== Oryzain alpha chain (VIT_10s0003g01360) in Vitis vinifera ==

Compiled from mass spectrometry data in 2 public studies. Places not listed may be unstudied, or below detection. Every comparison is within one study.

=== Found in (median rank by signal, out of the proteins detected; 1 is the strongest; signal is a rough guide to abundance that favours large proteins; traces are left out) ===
  berry mesocarp: rank 340 of 1400 (1 study)
  leaf (Vitis vinifera with Grapevine red blotch virus): rank 750 of 3000 (1 study)
  young leaf: rank 750 of 2400 (1 study)
  leaf: rank 970 of 2900 (1 study)
  young leaf (Vitis vinifera with Grapevine red blotch virus): rank 890 of 2400 (1 study)
  leaf petiole: rank 1200 of 3900 (1 study)
  leaf petiole (Vitis vinifera with Grapevine red blotch virus): rank 2000 of 4000 (1 study)

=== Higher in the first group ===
  veraison vs pre-veraison, in berry mesocarp of Niagara Rosada grapevine: 5.2-fold (n=3)
  post-veraison vs pre-veraison, in berry mesocarp of Niagara Rosada grapevine: 5.8-fold (n=3)